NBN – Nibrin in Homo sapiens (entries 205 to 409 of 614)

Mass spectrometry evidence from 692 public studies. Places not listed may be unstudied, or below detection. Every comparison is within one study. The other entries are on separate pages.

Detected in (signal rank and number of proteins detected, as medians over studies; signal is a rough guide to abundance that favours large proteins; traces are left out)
* Ramos cells | #2500 of 5500 (4 studies, 2200 to 2600)
* MCF10A cells | #2800 of 7200 (5 studies, 2000 to 3800)
* induced pluripotent stem cells | #2900 of 7800 (12 studies, middle half 2800 to 3700)
* pancreatic neuroendocrine neoplasm | #2800 of 7000 (1 study)
* colon organoids | #2900 of 7500 (1 study)
* Huh7 cells | #2900 of 7400 (9 studies, middle half 2800 to 3200)
* SK-N-BE(2) cells (Homo sapiens with Human alphaherpesvirus 3) | #2500 of 5600 (1 study)
* naive pluripotent stem cells | #2200 of 4300 (1 study)
* KM12L4a cells | #2500 of 5600 (1 study)
* SD-1 cells | #2500 of 5700 (1 study)
* BE(2)-C cells | #2900 of 7400 (1 study)
* T cells | #2300 of 4800 (4 studies, 2200 to 2700)
* lung tumor | #2700 of 6600 (3 studies, 2700 to 4300)
* fibroblasts (Homo sapiens with Human betaherpesvirus 5) | #2800 of 6900 (1 study)
* stem cell-derived cerebral organoids | #2500 of 5600 (1 study)
* U2OS cells | #2800 of 6700 (12 studies, middle half 2400 to 3000)
* soleus muscle | #2600 of 5800 (1 study)
* bladder cancer cell lines | #2400 of 4900 (1 study)
* iPS cells | #2900 of 7100 (2 studies, 2800 to 2900)
* SNU-423 cells | #2800 of 6600 (1 study)
* LS180 cells | #3500 of 11000 (1 study)
* SUM159PT cells | #2600 of 6000 (4 studies, 2000 to 3300)
* pancreas | #2700 of 6200 (3 studies, 2500 to 3500)
* NCI-H2030 cells | #2600 of 5600 (2 studies, 2300 to 2800)
* HepG2 cells | #3000 of 7800 (12 studies, middle half 2700 to 3300)
* A549 cells (Homo sapiens with Human adenovirus C serotype 5) | #2600 of 5600 (1 study)
* ovarian tumor | #2900 of 7300 (3 studies, 2900 to 3100)
* HEL92.1.7 cells | #2600 of 5800 (1 study)
* OCI-AML3 cells | #2300 of 4300 (3 studies, 1800 to 2600)
* KG-1a cells | #2700 of 6000 (1 study)
* low-grade serous ovarian cancer cells | #2000 of 3400 (1 study)
* A431 cells | #3100 of 8000 (2 studies, 2000 to 4100)
* EGI-1 cells | #2600 of 5800 (1 study)
* UT-7 cells | #2700 of 5900 (1 study)
* pancreatic cancer cells | #2700 of 6300 (3 studies, 2600 to 3700)
* bone marrow plasma cells | #2400 of 4900 (2 studies, 2200 to 2700)
* prostate tumor orthograft (Homo sapiens with Mus musculus) | #1900 of 3100 (1 study)
* SF188 cells | #1800 of 2800 (1 study)
* COR-L24 cells | #3200 of 8500 (1 study)
* lung | #3500 of 9800 (2 studies, 2800 to 4100)
* HL-60 cells | #2600 of 5500 (4 studies, 2300 to 3200)
* iPSC-derived microglia | #2900 of 6700 (2 studies, 2000 to 3800)
* ovarian clear cell carcinoma cells | #2700 of 6100 (1 study)
* HPAC cells | #2700 of 6100 (1 study)
* urothelial tumor cells | #2100 of 3700 (1 study)
* Calu-3 cells | #3000 of 7400 (2 studies, 2000 to 4100)
* MCF-7 cells | #2900 of 6700 (16 studies, middle half 2200 to 3200)
* MM6 cells | #2700 of 5900 (1 study)
* subcutaneous adipose tissue | #2200 of 3900 (1 study)
* T2 cells | #2400 of 4700 (1 study)
* Huh7 cells (Homo sapiens with MERS coronavirus) | #2900 of 6900 (1 study)
* OCI-AML5 cells | #2700 of 5900 (1 study)
* HUVEC-CS cells | #2800 of 5900 (1 study)
* HPAF-II cells | #2500 of 4900 (1 study)
* KG-1 cells | #2800 of 6000 (1 study)
* Mono-Mac-6 cells | #2800 of 6000 (1 study)
* peripheral blood mononuclear cells | #2800 of 6100 (4 studies, 1000 to 4100)
* DKFZ-BT66 cells | #2700 of 5700 (1 study)
* neural stem cells | #3300 of 8400 (2 studies, 2500 to 4100)
* dermal fibroblasts | #2800 of 6200 (4 studies, 1700 to 4000)
* blood neutrophils | #2600 of 5000 (1 study)
* CuFi-5 cells | #2200 of 3700 (1 study)
* Patu-T cells | #1900 of 2800 (1 study)
* GP2d cells | #2900 of 6200 (1 study)
* A375 cells | #2900 of 6200 (9 studies, middle half 2400 to 3500)
* H1792 cells | #2000 of 2900 (1 study)
* HMy2.C1R cells | #3200 of 7700 (1 study)
* HAP1 cells | #3100 of 7100 (8 studies, middle half 3000 to 3400)
* neural progenitor cells | #3100 of 7300 (3 studies, 2300 to 4100)
* HPB-ALL cells | #2100 of 3200 (1 study)
* MelJuSo cells | #3000 of 6700 (1 study)
* ARPE-19 cells | #3000 of 6600 (2 studies, 2700 to 3300)
* iPSC-derived retinal pigment epithelium | #3200 of 7600 (1 study)
* SKM-1 cells | #2900 of 6000 (1 study)
* iPSC-derived cardiomyocytes | #3000 of 6500 (3 studies, 2900 to 4200)
* HEK293A cells | #2500 of 4400 (1 study)
* EBC-1 cells | #3100 of 7100 (1 study)
* LOUCY cells | #2200 of 3600 (1 study)
* acute myeloid leukemia cells | #2400 of 4300 (1 study)
* CCRF-CEM cells | #2300 of 3600 (1 study)
* HEK293T cells (Homo sapiens with Severe acute respiratory syndrome coronavirus 2) | #2700 of 5200 (1 study)
* SW480 cells | #3200 of 7400 (6 studies, 2000 to 4500)
* A549 cells (Homo sapiens with Influenza B virus) | #2700 of 5300 (1 study)
* NB4 cells | #2600 of 4900 (2 studies, 2500 to 2700)
* prostate cancer cells | #3500 of 8400 (2 studies, 1700 to 5200)
* DLD-1 cells | #3100 of 6600 (5 studies, 1200 to 4200)
* MFM223 and MDA-MB-231 cells | #3100 of 6900 (1 study)
* MOLT-16 cells | #2200 of 3400 (1 study)
* AC16 cells | #3100 of 6500 (2 studies, 2100 to 4100)
* GAMG cells | #3200 of 7000 (2 studies, 2900 to 3500)
* melanoma | #3300 of 7400 (2 studies, 2600 to 4000)
* RCC4 cells | #3100 of 6300 (1 study)
* induced neurons | #3400 of 7600 (3 studies, 2100 to 4000)
* kidney cortex | #3000 of 6200 (1 study)
* P12-ICHIKAWA cells | #2200 of 3300 (1 study)
* NCI-H292 cells | #3000 of 6000 (1 study)
* colorectal adenoma | #2800 of 5200 (2 studies, 2300 to 3300)
* RPTEC/TERT1 cells | #2500 of 4000 (1 study)
* HPNE cells | #2700 of 4900 (1 study)
* luminal progenitor cells | #3000 of 5800 (1 study)
* glioblastoma cells | #3300 of 7200 (3 studies, 2400 to 4200)
* monocyte-derived mature dendritic cells (Homo sapiens with Human alphaherpesvirus 2) | #2400 of 3800 (1 study)
* MIA PaCa-2 cells | #3200 of 6500 (6 studies, 2800 to 3400)
* MKL-1 cells (Homo sapiens with Merkel cell polyomavirus) | #2500 of 3900 (1 study)
* kidney tubular epithelial cells | #3800 of 9200 (1 study)
* BeWo b30 cells | #2500 of 4000 (1 study)
* HSB-2 cells | #2300 of 3300 (1 study)
* SW620 cells | #3200 of 6800 (3 studies, 1700 to 3900)
* Huh7 cells (Homo sapiens with SARS coronavirus) | #3200 of 6500 (1 study)
* KARPAS-45 cells | #2300 of 3400 (1 study)
* memory T cells | #3000 of 5500 (1 study)
* monocytes | #2500 of 3900 (1 study)
* skin | #2800 of 5000 (2 studies, 2600 to 3000)
* iPSC-derived neurons | #3500 of 7500 (4 studies, 2700 to 4900)
* HFFF-TERT fibroblasts (Homo sapiens with human cytomegalovirus) | #3000 of 5800 (1 study)
* MEG-01 cells | #3400 of 7300 (2 studies, 3000 to 3800)
* stem cell-derived islets | #2700 of 4700 (1 study)
* PC-3 cells | #3500 of 7500 (4 studies, 2400 to 4000)
* H9 embryonic stem cells | #2700 of 4600 (1 study)
* thoracic aorta | #3300 of 6800 (1 study)
* SET-2 cells | #3100 of 5900 (1 study)
* umbilical vein endothelial cells | #3200 of 6200 (2 studies, 3100 to 3300)
* BJ-5ta cells | #3300 of 6400 (1 study)
* A1847 cells | #2700 of 4400 (1 study)
* lentoid bodies | #3800 of 8700 (1 study)
* pericytes (Homo sapiens with Severe acute respiratory syndrome coronavirus 2) | #3300 of 6500 (1 study)
* Jurkat cells | #3400 of 6800 (11 studies, middle half 2400 to 3900)
* pancreatic islets | #3100 of 5800 (2 studies, 3100 to 3200)
* MD55A3 cells | #3600 of 7700 (1 study)
* synovial membrane | #3400 of 7000 (1 study)
* cancer-associated fibroblasts | #3400 of 6700 (2 studies, 2900 to 3900)
* kidney | #3300 of 6400 (1 study)
* urothelial tumoroids | #2500 of 3800 (1 study)
* Hep3B2.1-7 cells | #3300 of 6600 (1 study)
* liver metastasis | #3500 of 7000 (1 study)
* iPSC-derived cardiac cells | #3400 of 6800 (1 study)
* exocrine pancreas | #3200 of 5800 (2 studies, 3000 to 3300)
* articular chondrocytes | #3500 of 7200 (1 study)
* ERα-CALUX cells | #2900 of 4700 (1 study)
* Ewing sarcoma xenograft tumors (Homo sapiens with Mus musculus) | #3100 of 5600 (1 study)
* HEL cells | #3100 of 5500 (1 study)
* vertebra | #3200 of 5700 (1 study)
* A673 cells | #3200 of 5900 (2 studies, 3100 to 3300)
* endometrium | #2600 of 4000 (1 study)
* patient-derived glioblastoma cells | #2700 of 4100 (1 study)
* mammary xenograft tumor (Homo sapiens with Mus musculus) | #3800 of 8100 (1 study)
* SKOV3-IP1 cells | #3300 of 6300 (1 study)
* valve interstitial cells | #3700 of 7600 (1 study)
* CD4+CCR6+ T cells | #3000 of 5000 (1 study)
* ovarian carcinoma | #2800 of 4400 (1 study)
* midbrain organoids | #3300 of 6300 (1 study)
* iPSC-derived macrophages | #4000 of 9100 (1 study)
* skin-derived mast cells | #2700 of 4100 (1 study)
* tumor pericytes | #3200 of 5600 (1 study)
* THP-1 macrophages | #3200 of 5500 (5 studies, 1800 to 3700)
* naive T cells | #3100 of 5400 (1 study)
* Caco-2 cells (Homo sapiens with Severe acute respiratory syndrome coronavirus 2) | #3100 of 5200 (3 studies, 2200 to 3400)
* pericytes (Homo sapiens with Human immunodeficiency virus 1 with Severe acute respiratory syndrome coronavirus 2) | #3500 of 6500 (1 study)
* CD34+ bone marrow cells | #2800 of 4100 (1 study)
* IMR-90 cells | #3700 of 7500 (1 study)
* Capan-2 cells | #3000 of 4900 (1 study)
* DU145 cells | #3400 of 6200 (2 studies, 2900 to 4000)
* WaGa cells (Homo sapiens with Merkel cell polyomavirus) | #2800 of 4200 (1 study)
* OV81.2 cells | #3700 of 7200 (1 study)
* HFF-1 cells (Homo sapiens with Human betaherpesvirus 5) | #3100 of 5100 (1 study)
* JeKo-1 cells | #3300 of 5500 (1 study)
* HMC3 cells | #3900 of 8100 (2 studies, 3500 to 4400)
* pluripotent stem cells | #3300 of 5600 (1 study)
* HFFF2 cells | #3600 of 6700 (1 study)
* colorectal cancer organoids | #3500 of 6300 (2 studies, 3000 to 4000)
* iPSC-derived astrocytes (Homo sapiens with JC polyomavirus) | #3800 of 7600 (1 study)
* THP-1 cells (Homo sapiens with Semliki Forest virus) | #3100 of 4900 (1 study)
* vertebra bone marrow | #3300 of 5400 (1 study)
* SH-SY5Y cells | #3800 of 7500 (11 studies, middle half 3400 to 4300)
* LM3 cells | #3200 of 5300 (1 study)
* HK-2 cells | #3000 of 4600 (2 studies, 3000 to 3100)
* NCI-H1975 cells | #4000 of 7900 (1 study)
* pericytes | #3600 of 6500 (1 study)
* WM239A cells | #3800 of 7200 (1 study)
* H441 cells | #4000 of 7700 (2 studies, 3300 to 4700)
* RPE1 cells | #3200 of 5100 (2 studies, 2800 to 3700)
* SK-MEL-2 cells | #3700 of 6600 (1 study)
* keratinocytes | #3200 of 4900 (1 study)
* esophagus | #3500 of 5900 (2 studies, 3000 to 3900)
* HUVEC | #3900 of 7500 (4 studies, 3200 to 5000)
* LNCaP cells | #3600 of 6400 (4 studies, 3300 to 3700)
* CD4+ CAR-T cells | #3200 of 5100 (1 study)
* cultured adipocytes | #3500 of 6000 (1 study)
* cerebral organoids | #4000 of 7500 (3 studies, 2300 to 4300)
* testis | #3500 of 5700 (1 study)
* liver | #3600 of 6000 (3 studies, 610 to 4100)
* 22Rv1 cells | #3700 of 6200 (2 studies, 2200 to 5100)
* transplanted colon organoids | #3800 of 6700 (1 study)
* pelvis | #3400 of 5400 (1 study)
* aortic smooth muscle cells | #3400 of 5300 (1 study)
* CD8+ CAR-T cells | #3700 of 6400 (1 study)
* iPSC-derived astrocytes | #4000 of 6800 (4 studies, 3000 to 4400)
* BLM cells | #4200 of 7700 (1 study)
* metastatic pancreatic ductal adenocarcinoma tumor | #4000 of 7000 (1 study)
* skin fibroblasts | #4200 of 7300 (2 studies, 3900 to 4400)
* LGG275 astrocytoma cells | #3600 of 5300 (1 study)
* PEO1 cells | #3900 of 6300 (1 study)
* AMO-1 cells | #3600 of 5300 (1 study)
* double-positive cells | #3800 of 5800 (1 study)
* gingival fibroblasts (Homo sapiens with Human alphaherpesvirus 1) | #3600 of 5200 (1 study)